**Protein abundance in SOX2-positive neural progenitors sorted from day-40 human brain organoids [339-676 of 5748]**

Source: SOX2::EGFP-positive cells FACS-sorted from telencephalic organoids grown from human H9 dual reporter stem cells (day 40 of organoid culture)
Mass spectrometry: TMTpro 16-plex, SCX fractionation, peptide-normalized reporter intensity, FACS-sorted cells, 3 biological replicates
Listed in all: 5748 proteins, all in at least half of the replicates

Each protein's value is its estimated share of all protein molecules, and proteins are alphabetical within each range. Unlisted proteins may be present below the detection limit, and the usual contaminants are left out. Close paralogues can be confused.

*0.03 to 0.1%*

| gene name | protein name |
| --- | --- |
| AASDHPPT | L-aminoadipate-semialdehyde dehydrogenase-phosphopantetheinyl transferase |
| ACBD7 | Acyl-CoA-binding domain-containing protein 7 |
| ACO2 | Aconitate hydratase, mitochondrial |
| ACOT7 | Cytosolic acyl coenzyme A thioester hydrolase |
| ACP1 | Low molecular weight phosphotyrosine protein phosphatase |
| ACTR3 | Actin-related protein 3 |
| ACYP1 | Acylphosphatase-1 |
| AK1 | Adenylate kinase isoenzyme 1 |
| AK2 | Adenylate kinase 2, mitochondrial |
| AK3 | GTP:AMP phosphotransferase AK3, mitochondrial |
| AKR1A1 | Aldo-keto reductase family 1 member A1 |
| AKR1B1 | Aldo-keto reductase family 1 member B1 |
| ALDH2 | Aldehyde dehydrogenase, mitochondrial |
| ALDH7A1 | Alpha-aminoadipic semialdehyde dehydrogenase |
| ALDH9A1 | 4-trimethylaminobutyraldehyde dehydrogenase |
| ANP32E | Acidic leucine-rich nuclear phosphoprotein 32 family member E |
| ANXA6 | Annexin A6 |
| API5 | Apoptosis inhibitor 5 |
| APMAP | Adipocyte plasma membrane-associated protein |
| ARGLU1 | Arginine and glutamate-rich protein 1 |
| ARL3 | ADP-ribosylation factor-like protein 3 |
| ARL6IP5 | PRA1 family protein 3 |
| ARPC2 | Actin-related protein 2/3 complex subunit 2 |
| ARPP19 | cAMP-regulated phosphoprotein 19 |
| ATOX1 | Copper transport protein ATOX1 |
| ATP2A2 | Sarcoplasmic/endoplasmic reticulum calcium ATPase 2 |
| ATP5F1D | ATP synthase F(1) complex subunit delta, mitochondrial |
| ATP5F1E | ATP synthase F(1) complex subunit epsilon, mitochondrial |
| ATP5IF1 | ATPase inhibitor, mitochondrial |
| ATP5MF | ATP synthase F(0) complex subunit f, mitochondrial |
| ATP5MG | ATP synthase F(0) complex subunit g, mitochondrial |
| ATP5MJ | ATP synthase F(0) complex subunit j, mitochondrial |
| ATP5MK | ATP synthase F(0) complex subunit k, mitochondrial |
| ATP5PB | ATP synthase peripheral stalk subunit b, mitochondrial |
| ATP5PF | ATP synthase peripheral stalk subunit F6, mitochondrial |
| ATP5PO | ATP synthase peripheral stalk subunit OSCP, mitochondrial |
| ATXN7L3B | Ataxin-7-like protein 3B |
| BAX | Apoptosis regulator BAX |
| BCLAF1 | Bcl-2-associated transcription factor 1 |
| BTF3L4 | Transcription factor BTF3 homolog 4 |
| BZW1 | eIF5-mimic protein 2 |
| CALB1 | Calbindin |
| CAND1 | Cullin-associated NEDD8-dissociated protein 1 |
| CAP1 | Adenylyl cyclase-associated protein 1 |
| CAPRIN1 | Caprin-1 |
| CAPZA1 | F-actin-capping protein subunit alpha-1 |
| CAPZA2 | F-actin-capping protein subunit alpha-2 |
| CARHSP1 | Calcium-regulated heat-stable protein 1 |
| CASP3 | Caspase-3 |
| CCAR2 | Cell cycle and apoptosis regulator protein 2 |
| CCT4 | T-complex protein 1 subunit delta |
| CCT6A | T-complex protein 1 subunit zeta |
| CCT7 | T-complex protein 1 subunit eta |
| CD99 | CD99 antigen |
| CDC42 | Cell division control protein 42 homolog |
| CETN2 | Centrin-2 |
| CFDP1 | Craniofacial development protein 1 |
| CFL2 | Cofilin-2 |
| CHMP4B | Charged multivesicular body protein 4b |
| CHTOP | Chromatin target of PRMT1 protein |
| CIRBP | Cold-inducible RNA-binding protein |
| CISD1 | CDGSH iron-sulfur domain-containing protein 1 |
| CKAP4 | Cytoskeleton-associated protein 4 |
| CLIC4 | Chloride intracellular channel protein 4 |
| CLNS1A | Methylosome subunit pICln |
| CLTC | Clathrin heavy chain 1 |
| CMBL | Carboxymethylenebutenolidase homolog |
| CNPY2 | Protein canopy homolog 2 |
| COX4I1 | Cytochrome c oxidase subunit 4 isoform 1, mitochondrial |
| COX5B | Cytochrome c oxidase subunit 5B, mitochondrial |
| COX6B1 | Cytochrome c oxidase subunit 6B1 |
| CPSF6 | Cleavage and polyadenylation specificity factor subunit 6 |
| CRKL | Crk-like protein |
| CRMP1 | Dihydropyrimidinase-related protein 1 |
| CSE1L | Exportin-2 |
| CSNK2A1 | Casein kinase II subunit alpha |
| CTNNBIP1 | Beta-catenin-interacting protein 1 |
| CTSD | Cathepsin D |
| CWC15 | Spliceosome-associated protein CWC15 homolog |
| CYB5R3 | NADH-cytochrome b5 reductase 3 |
| CZIB | CXXC motif containing zinc binding protein |
| DARS1 | Aspartate--tRNA ligase, cytoplasmic |
| DAZAP1 | DAZ-associated protein 1 |
| DCTN2 | Dynactin subunit 2 |
| DCX | Neuronal migration protein doublecortin |
| DDAH2 | Putative hydrolase DDAH2 |
| DDB1 | DNA damage-binding protein 1 |
| DDX3X | ATP-dependent RNA helicase DDX3X |
| DDX6 | Probable ATP-dependent RNA helicase DDX6 |
| DNAJB1 | DnaJ homolog subfamily B member 1 |
| DNAJC8 | DnaJ homolog subfamily C member 8 |
| DNAJC9 | DnaJ homolog subfamily C member 9 |
| DPM3 | Dolichol-phosphate mannosyltransferase subunit 3 |
| DPYSL4 | Dihydropyrimidinase-related protein 4 |
| DSTN | Destrin |
| DTYMK | Thymidylate kinase |
| DYNLRB1 | Dynein light chain roadblock-type 1 |
| ECHS1 | Enoyl-CoA hydratase, mitochondrial |
| EEF1B2 | Elongation factor 1-beta |
| EIF1AX | Eukaryotic translation initiation factor 1A, X-chromosomal |
| EIF2S2 | Eukaryotic translation initiation factor 2 subunit 2 |
| EIF3A | Eukaryotic translation initiation factor 3 subunit A |
| EIF3B | Eukaryotic translation initiation factor 3 subunit B |
| EIF3E | Eukaryotic translation initiation factor 3 subunit E |
| EIF4A3 | Eukaryotic initiation factor 4A-III |
| EIF4B | Eukaryotic translation initiation factor 4B |
| EIF4E | Eukaryotic translation initiation factor 4E |
| EIF4H | Eukaryotic translation initiation factor 4H |
| ELAVL1 | ELAV-like protein 1 |
| ENAH | Protein enabled homolog |
| ENO2 | Gamma-enolase |
| ENY2 | Transcription and mRNA export factor ENY2 |
| ETFB | Electron transfer flavoprotein subunit beta |
| EWSR1 | RNA-binding protein EWS |
| EZR | Ezrin |
| FASN | Fatty acid synthase |
| FBL | rRNA 2'-O-methyltransferase fibrillarin |
| FDFT1 | Squalene synthase |
| FDPS | Farnesyl pyrophosphate synthase |
| FEN1 | Flap endonuclease 1 |
| FHL1 | Four and a half LIM domains protein 1 |
| FKBP1A | Peptidyl-prolyl cis-trans isomerase FKBP1A |
| FLNA | Filamin-A |
| GAP43 | Neuromodulin |
| GGCT | Gamma-glutamylcyclotransferase |
| GGH | Gamma-glutamyl hydrolase |
| GLOD4 | Glyoxalase domain-containing protein 4 |
| GMPS | GMP synthase [glutamine-hydrolyzing] |
| GNG2 | Guanine nucleotide-binding protein G(I)/G(S)/G(O) subunit gamma-2 |
| GNG5 | Guanine nucleotide-binding protein G(I)/G(S)/G(O) subunit gamma-5 |
| GPS1 | COP9 signalosome complex subunit 1 |
| GPX1 | Glutathione peroxidase 1 |
| GPX4 | Phospholipid hydroperoxide glutathione peroxidase GPX4 |
| GRB2 | Growth factor receptor-bound protein 2 |
| GSTM2 | Glutathione S-transferase Mu 2 |
| GSTM3 | Glutathione S-transferase Mu 3 |
| GSTO1 | Glutathione S-transferase omega-1 |
| GTF2I | General transcription factor II-I |
| H2AC21 | Histone H2A type 2-B |
| H2AX | Histone H2AX |
| HADH | Hydroxyacyl-coenzyme A dehydrogenase, mitochondrial |
| HADHA | Trifunctional enzyme subunit alpha, mitochondrial |
| HADHB | Trifunctional enzyme subunit beta, mitochondrial |
| HDGFL3 | Hepatoma-derived growth factor-related protein 3 |
| HIKESHI | Protein Hikeshi |
| HINT1 | Adenosine 5'-monophosphoramidase HINT1 |
| HNRNPUL1 | Heterogeneous nuclear ribonucleoprotein U-like protein 1 |
| HSD17B10 | 3-hydroxyacyl-CoA dehydrogenase type-2 |
| HSD17B4 | Peroxisomal multifunctional enzyme type 2 |
| HSPB1 | Heat shock protein beta-1 |
| IDI1 | Isopentenyl-diphosphate Delta-isomerase 1 |
| IGF2BP2 | Insulin-like growth factor 2 mRNA-binding protein 2 |
| IK | Protein Red |
| IMMT | MICOS complex subunit MIC60 |
| IMPDH2 | Inosine-5'-monophosphate dehydrogenase 2 |
| INIP | SOSS complex subunit C |
| IST1 | IST1 homolog |
| ISYNA1 | Inositol-3-phosphate synthase 1 |
| JPT2 | Jupiter microtubule associated homolog 2 |
| LAMTOR2 | Ragulator complex protein LAMTOR2 |
| LASP1 | LIM and SH3 domain protein 1 |
| LRRC59 | Leucine-rich repeat-containing protein 59 |
| LSM3 | U6 snRNA-associated Sm-like protein LSm3 |
| LSM4 | U6 snRNA-associated Sm-like protein LSm4 |
| LTA4H | Leukotriene A-4 hydrolase |
| LUC7L2 | Putative RNA-binding protein Luc7-like 2 |
| LUC7L3 | Luc7-like protein 3 |
| MAP4 | Microtubule-associated protein 4 |
| MAPRE1 | Microtubule-associated protein RP/EB family member 1 |
| MAT2A | S-adenosylmethionine synthase isoform type-2 |
| MAT2B | Methionine adenosyltransferase 2 subunit beta |
| MCM2 | DNA replication licensing factor MCM2 |
| MCM3 | DNA replication licensing factor MCM3 |
| MCM4 | DNA replication licensing factor MCM4 |
| MCM5 | DNA replication licensing factor MCM5 |
| MCM6 | DNA replication licensing factor MCM6 |
| MESD | LRP chaperone MESD |
| MLEC | Malectin |
| MSH2 | DNA mismatch repair protein Msh2 |
| MSI1 | RNA-binding protein Musashi homolog 1 |
| MSN | Moesin |
| MTHFD1 | C-1-tetrahydrofolate synthase, cytoplasmic |
| MYDGF | Myeloid-derived growth factor |
| MYL6 | Myosin light polypeptide 6 |
| NARS1 | Asparagine--tRNA ligase, cytoplasmic |
| NCBP2 | Nuclear cap-binding protein subunit 2 |
| NCOA5 | Nuclear receptor coactivator 5 |
| NDUFA12 | NADH dehydrogenase [ubiquinone] 1 alpha subcomplex subunit 12 |
| NDUFA4 | Cytochrome c oxidase subunit NDUFA4 |
| NES | Nestin |
| NHP2 | H/ACA ribonucleoprotein complex subunit 2 |
| NIPSNAP1 | Protein NipSnap homolog 1 |
| NOP56 | Nucleolar protein 56 |
| NOP58 | Nucleolar protein 58 |
| NPEPPS | Puromycin-sensitive aminopeptidase |
| NSDHL | Sterol-4-alpha-carboxylate 3-dehydrogenase, decarboxylating |
| NSFL1C | NSFL1 cofactor p47 |
| NUDT21 | Cleavage and polyadenylation specificity factor subunit 5 |
| NUDT5 | ADP-sugar pyrophosphatase |
| NUMA1 | Nuclear mitotic apparatus protein 1 |
| OLA1 | Obg-like ATPase 1 |
| PABPC1 | Polyadenylate-binding protein 1 |
| PABPN1 | Polyadenylate-binding protein 2 |
| PAFAH1B1 | Platelet-activating factor acetylhydrolase IB subunit beta |
| PCMT1 | Protein-L-isoaspartate(D-aspartate) O-methyltransferase |
| PCNP | PEST proteolytic signal-containing nuclear protein |
| PDCD5 | Programmed cell death protein 5 |
| PDHA1 | Pyruvate dehydrogenase E1 component subunit alpha, somatic form, mitochondrial |
| PDHB | Pyruvate dehydrogenase E1 component subunit beta, mitochondrial |
| PEA15 | Astrocytic phosphoprotein PEA-15 |
| PFDN4 | Prefoldin subunit 4 |
| PFDN6 | Prefoldin subunit 6 |
| PGLS | 6-phosphogluconolactonase |
| PGM1 | Phosphoglucomutase-1 |
| PGRMC2 | Membrane-associated progesterone receptor component 2 |
| PHB1 | Prohibitin 1 |
| PHF5A | PHD finger-like domain-containing protein 5A |
| PHF6 | PHD finger protein 6 |
| PHPT1 | 14 kDa phosphohistidine phosphatase |
| PLS3 | Plastin-3 |
| PNN | Pinin |
| PPM1G | Protein phosphatase 1G |
| PPP2R1A | Serine/threonine-protein phosphatase 2A 65 kDa regulatory subunit A alpha isoform |
| PQBP1 | Polyglutamine-binding protein 1 |
| PRDX4 | Peroxiredoxin-4 |
| PRKDC | DNA-dependent protein kinase catalytic subunit |
| PRMT1 | Protein arginine N-methyltransferase 1 |
| PRPF19 | Pre-mRNA-processing factor 19 |
| PRPF8 | Pre-mRNA-processing-splicing factor 8 |
| PRXL2A | Peroxiredoxin-like 2A |
| PSAP | Prosaposin |
| PSMA4 | Proteasome subunit alpha type-4 |
| PSMA7 | Proteasome subunit alpha type-7 |
| PSMB3 | Proteasome subunit beta type-3 |
| PSMB5 | Proteasome subunit beta type-5 |
| PSMB7 | Proteasome subunit beta type-7 |
| PSMC2 | 26S proteasome regulatory subunit 7 |
| PSMC3 | 26S proteasome regulatory subunit 6A |
| PSMC5 | 26S proteasome regulatory subunit 8 |
| PSMD1 | 26S proteasome non-ATPase regulatory subunit 1 |
| PSMD12 | 26S proteasome non-ATPase regulatory subunit 12 |
| PSMD2 | 26S proteasome non-ATPase regulatory subunit 2 |
| PSMD3 | 26S proteasome non-ATPase regulatory subunit 3 |
| PSMD4 | 26S proteasome non-ATPase regulatory subunit 4 |
| PSME1 | Proteasome activator complex subunit 1 |
| PTBP2 | Polypyrimidine tract-binding protein 2 |
| PUF60 | Poly(U)-binding-splicing factor PUF60 |
| QKI | KH domain-containing RNA-binding protein QKI |
| RAB11B | Ras-related protein Rab-11B |
| RAD23B | UV excision repair protein RAD23 homolog B |
| RANGAP1 | Ran GTPase-activating protein 1 |
| RBBP4 | Histone-binding protein RBBP4 |
| RBBP7 | Histone-binding protein RBBP7 |
| RBM12 | RNA-binding protein 12 |
| RBM25 | RNA-binding protein 25 |
| RBM39 | RNA-binding protein 39 |
| RBMX | RNA-binding motif protein, X chromosome |
| RCC2 | Protein RCC2 |
| RCN2 | Reticulocalbin-2 |
| RHEB | GTP-binding protein Rheb |
| RO60 | RNA-binding protein RO60 |
| RPA2 | Replication protein A 32 kDa subunit |
| RPA3 | Replication protein A 14 kDa subunit |
| RPL23 | Large ribosomal subunit protein uL14 |
| RPN1 | Dolichyl-diphosphooligosaccharide--protein glycosyltransferase subunit 1 |
| RSL1D1 | Ribosomal L1 domain-containing protein 1 |
| RTN4 | Reticulon-4 |
| SAP18 | Histone deacetylase complex subunit SAP18 |
| SARS1 | Serine--tRNA ligase, cytoplasmic |
| SEC13 | Protein SEC13 homolog |
| SEC22B | Vesicle-trafficking protein SEC22b |
| SELENOH | Selenoprotein H |
| SEPTIN3 | Neuronal-specific septin-3 |
| SEPTIN7 | Septin-7 |
| SEPTIN9 | Septin-9 |
| SERF2 | Small EDRK-rich factor 2 |
| SERPINH1 | Serpin H1 |
| SF1 | Splicing factor 1 |
| SF3A3 | Splicing factor 3A subunit 3 |
| SF3B1 | Splicing factor 3B subunit 1 |
| SF3B3 | Splicing factor 3B subunit 3 |
| SFXN1 | Sideroflexin-1 |
| SGTA | Small glutamine-rich tetratricopeptide repeat-containing protein alpha |
| SHMT2 | Serine hydroxymethyltransferase, mitochondrial |
| SKIC8 | Superkiller complex protein 8 |
| SLC25A1 | Tricarboxylate transport protein, mitochondrial |
| SLC2A1 | Solute carrier family 2, facilitated glucose transporter member 1 |
| SLIRP | SRA stem-loop-interacting RNA-binding protein, mitochondrial |
| SLTM | SAFB-like transcription modulator |
| SMARCA5 | SWI/SNF-related matrix-associated actin-dependent regulator of chromatin subfamily A member 5 |
| SMARCE1 | SWI/SNF-related matrix-associated actin-dependent regulator of chromatin subfamily E member 1 |
| SMC1A | Structural maintenance of chromosomes protein 1A |
| SMC3 | Structural maintenance of chromosomes protein 3 |
| SNRPB2 | U2 small nuclear ribonucleoprotein B'' |
| SNU13 | NHP2-like protein 1 |
| SREK1 | Splicing regulatory glutamine/lysine-rich protein 1 |
| SRRT | Serrate RNA effector molecule homolog |
| SRSF11 | Serine/arginine-rich splicing factor 11 |
| SRSF5 | Serine/arginine-rich splicing factor 5 |
| SSBP1 | Single-stranded DNA-binding protein, mitochondrial |
| SYNCRIP | Heterogeneous nuclear ribonucleoprotein Q |
| TBCB | Tubulin-folding cofactor B |
| TCEA1 | Transcription elongation factor A protein 1 |
| TCP1 | T-complex protein 1 subunit alpha |
| TFG | Protein TFG |
| THRAP3 | Thyroid hormone receptor-associated protein 3 |
| THUMPD1 | THUMP domain-containing protein 1 |
| THYN1 | Thymocyte nuclear protein 1 |
| TIMM13 | Mitochondrial import inner membrane translocase subunit Tim13 |
| TMED2 | Transmembrane emp24 domain-containing protein 2 |
| TMPO | Lamina-associated polypeptide 2, isoform alpha |
| TMX1 | Thioredoxin-related transmembrane protein 1 |
| TOMM22 | Mitochondrial import receptor subunit TOM22 homolog |
| TOMM6 | Mitochondrial import receptor subunit TOM6 homolog |
| TOP1 | DNA topoisomerase 1 |
| TPD52L2 | Tumor protein D54 |
| TRIR | Telomerase RNA component interacting RNase |
| TSN | Translin |
| TUFM | Elongation factor Tu, mitochondrial |
| TXNDC17 | Thioredoxin domain-containing protein 17 |
| TXNDC5 | Thioredoxin domain-containing protein 5 |
| UBA2 | SUMO-activating enzyme subunit 2 |
| UBE2K | Ubiquitin-conjugating enzyme E2 K |
| UBL5 | Ubiquitin-like protein 5 |
| UFM1 | Ubiquitin-fold modifier 1 |
| UGDH | UDP-glucose 6-dehydrogenase |
| UQCR10 | Cytochrome b-c1 complex subunit 9 |
| UQCRC2 | Cytochrome b-c1 complex subunit 2, mitochondrial |
| USP5 | Ubiquitin carboxyl-terminal hydrolase 5 |
| VAPB | Vesicle-associated membrane protein-associated protein B/C |
| VAT1 | Synaptic vesicle membrane protein VAT-1 homolog |
| VBP1 | Prefoldin subunit 3 |
| VRK1 | Serine/threonine-protein kinase VRK1 |
| VTA1 | Vacuolar protein sorting-associated protein VTA1 homolog |
| XPO1 | Exportin-1 |
| YWHAB | 14-3-3 protein beta/alpha |
| ZNF428 | Zinc finger protein 428 |
| ZRANB2 | Zinc finger Ran-binding domain-containing protein 2 |